**Polar metabolites in serum of adult male C57BL/6J mice from a maternal-obesity control group**

Serum was taken from adult male C57BL/6J mice whose mothers ate a control diet during gestation and lactation and who were themselves kept on control diet after weaning. This is the reference group of a maternal-obesity study on how a mother's high-fat diet programs liver macrophages and fatty liver in the offspring. Metabolites were profiled by untargeted reversed-phase liquid chromatography–mass spectrometry in positive ion mode.

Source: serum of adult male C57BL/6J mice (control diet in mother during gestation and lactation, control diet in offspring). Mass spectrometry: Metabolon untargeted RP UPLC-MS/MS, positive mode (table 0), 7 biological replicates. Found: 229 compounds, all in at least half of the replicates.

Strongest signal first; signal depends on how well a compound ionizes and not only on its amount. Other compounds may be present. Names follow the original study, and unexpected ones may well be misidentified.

1. Creatine
2. Glutamine
3. Lysine
4. Valine
5. Proline
6. Leucine
7. Isoleucine
8. Phenylalanine
9. Methionine
10. Tryptophan
11. Betaine
12. Arginine
13. Urea
14. Alanine
15. Threonine
16. Ornithine
17. Choline
18. Citrulline
19. Tyrosine
20. Carnitine
21. Taurine
22. Fructosyllysine
23. Glutamic acid
24. CAR 2:0
25. Asparagine
26. Glycerophosphocholine
27. Creatinine
28. Serine
29. Serotonin
30. trans-4-Hydroxyproline
31. N,N,N-Trimethyl-5-aminovaleric acid
32. Glycine
33. 3-Ureidopropionic acid
34. Pipecolic acid
35. Phosphate
36. gamma-Glutamylglutamine
37. 1-Methylhistidine
38. ADMA or SDMA
39. N6-Methyllysine
40. Aspartic acid
41. 2-Aminobutyric acid
42. N6,N6,N6-Trimethyllysine
43. Dimethylglycine
44. Pro-Hyp-Pro
45. Deoxycarnitine
46. Nicotinamide
47. Methionine sulfoxide
48. N,N,N-Trimethyl-alanylproline betaine
49. Cysteine-glutathione disulfide
50. Cytidine
51. N6,N6-Dimethyllysine
52. Phenylacetylglycine
53. Urocanic acid
54. gamma-Glutamyllysine
55. Guanidoacetic acid
56. gamma-Glutamylvaline
57. beta-Alanine
58. 1-Methyl-4-imidazoleacetic acid
59. Glycerol 3-phosphate
60. Kynurenine
61. Anserine
62. gamma-Glutamylglycine
63. Pyridoxal
64. 2'-Deoxycytidine
65. gamma-Glutamylmethionine
66. 2-Aminoheptanoic acid
67. N1-Methyl-4-pyridone-3-carboxamide
68. gamma-Glutamylthreonine
69. Carnosine
70. gamma-Glutamylleucine
71. Leucylhydroxyproline (tentative)
72. Imidazolelactic acid
73. gamma-Glutamylhistidine
74. CAR 3:0
75. gamma-Glutamylserine
76. Hypotaurine
77. Cystathionine
78. Imidazoleacetic acid
79. N-Acetylglycine
80. CAR 4:0
81. Homoarginine
82. gamma-Glutamyl-epsilon-lysine
83. Phosphocholine
84. gamma-Glutamylcitrulline (tentative)
85. 1-Ribosylimidazoleacetic acid (tentative)
86. gamma-Glutamylphenylalanine
87. Trimethylamine N-oxide
88. Picolinic acid
89. N-Acetylglucosamine or N-Acetylgalactosamine
90. N-Acetylarginine
91. 1-Methylhistamine
92. Glycerophosphoethanolamine
93. 2-Oxoarginine (tentative)
94. Formiminoglutamic acid
95. Phosphoethanolamine
96. N-Acetylhistidine
97. Pimeloylcarnitine or 3-Methyladipoylcarnitine
98. N,N-Dimethyl-Pro-Pro
99. 3-Hydroxyisovalerylcarnitine
100. gamma-Glutamylisoleucine (tentative)
101. N-Acetylasparagine
102. 5-Hydroxylysine
103. 1-(3-Aminopropyl)-2-pyrrolidone
104. N6-Carboxymethyllysine
105. N-Acetylglutamine
106. 1-Methyladenosine
107. N-Monomethylarginine
108. 5'-Methylthioadenosine
109. gamma-Glutamylalanine
110. CAR 6:0;DC
111. 1-Methylnicotinamide
112. 7-Methylguanine
113. CAR 4:0;OH
114. 2'-O-Methylcytidine
115. Glutathione disulfide
116. Imidazolepropionic acid
117. CAR 5:0
118. Prolylglycine
119. 1-Pyrroline-5-carboxylic acid
120. 5-Aminovaleric acid
121. 4-Guanidinobutanoic acid
122. gamma-Glutamylglutamic acid
123. Phenylalanylhydroxyproline (tentative)
124. Galactosylhydroxylysine
125. Argininic acid (tentative)
126. Mevalonolactone
127. 2-Hydroxyglutaric acid
128. Adenine
129. Indolepropionic acid
130. gamma-Glutamyltryptophan
131. Cysteine
132. CAR 5:0;DC
133. Histamine
134. Nicotinamide N-oxide
135. Xanthurenic acid
136. trans-3,4-Methyleneheptanoylglycine
137. N1-Acetylspermidine or N8-Acetylspermidine
138. N-Acetylproline
139. N-Acetylisoputreanine
140. Sarcosine
141. N,N-Dimethylalanine
142. Trigonelline
143. 4-Acetamidobutanoic acid
144. Ophthalmic acid
145. Anthranilic acid
146. Oxindole
147. N-Acetyl-1-methylhistidine (tentative)
148. 5-Methyl-2'-deoxycytidine
149. Methyl indole-3-acetate
150. Isoleucylhydroxyproline (tentative)
151. 5-Methylthioribose (tentative)
152. Spermidine
153. N-Acetylputrescine
154. 2-Pyrrolidinone
155. 3-Methylcrotonylglycine
156. Isocitric acid
157. 1-Methyl-5-imidazoleacetic acid
158. N-alpha-Acetylornithine
159. Argininosuccinic acid
160. 5-Methylcytidine
161. N-Methylproline
162. 3-Amino-2-piperidone
163. N-Methyl-GABA
164. Oxindolylalanine
165. CAR 3:0;DC
166. Nicotinic acid riboside
167. N-Glycolylneuraminic acid
168. Succinylcarnitine
169. cis-4-Hydroxyproline
170. Glycylvaline
171. Thioproline
172. 4-Hydroxybutyric acid
173. gamma-Glutamyl-2-aminobutyric acid
174. Hydroxyasparagine (tentative)
175. Glu-Gly-Asn-Val (tentative)
176. Stachydrine
177. 3-Methylcytidine
178. Adenosine
179. Carboxyethyl-GABA
180. 3-Aminoisobutyric acid
181. Hydroxy-N6,N6,N6-trimethyllysine (tentative)
182. Methylphosphate
183. N2-Acetyl-N6,N6-dimethyllysine
184. 3-Hydroxybutyrylglycine (tentative)
185. CAR 8:0;DC
186. Valylleucine
187. CAR 6:0
188. AMP
189. Methyl glucopyranoside
190. N-Acetylhomocitrulline
191. Pyridoxamine
192. Cytosine
193. N-Acetylaspartylglutamic acid
194. N2,N2-Dimethylguanosine
195. Dihydrothymine
196. Tiglylglycine
197. 1-Methylinosine
198. Thiamine
199. Hydroxymethylpyrimidine
200. Dimethyl sulfone
201. N-Acetylcarnosine
202. N6-Methyladenosine
203. Quinolinic acid
204. Methionine sulfone
205. Glycerophosphoserine (tentative)
206. 3-Methoxytyrosine
207. Glycerophosphoinositol (tentative)
208. CMP
209. N-Acetylglucosaminylasparagine
210. N-Acetylpyrraline
211. Putrescine
212. Cysteinesulfinic acid
213. N-Acetylmethionine sulfoxide
214. Nicotinamide riboside
215. Cysteinylglycine disulfide (tentative)
216. 3-Phosphoglyceric acid
217. Pyrraline
218. CAR 8:0;OH
219. Biotin
220. S-Methylcysteine sulfoxide
221. N-Acetyl-3-methylhistidine (tentative)
222. Lanthionine
223. Methylguanidine
224. Glycylleucine
225. Dihydroxyacetone phosphate
226. 4-Hydroxyglutamic acid
227. N-Methylpipecolic acid
228. S-Carboxymethylcysteine
229. Homostachydrine (tentative)

Creatine, glutamine and the essential amino acids lead the list, as expected for blood serum in positive-mode detection. Urea-cycle intermediates (ornithine, citrulline, arginine), choline and betaine, and carnitine also rank high. Several compounds, such as methyl glucopyranoside and stachydrine, come from the diet rather than from host metabolism.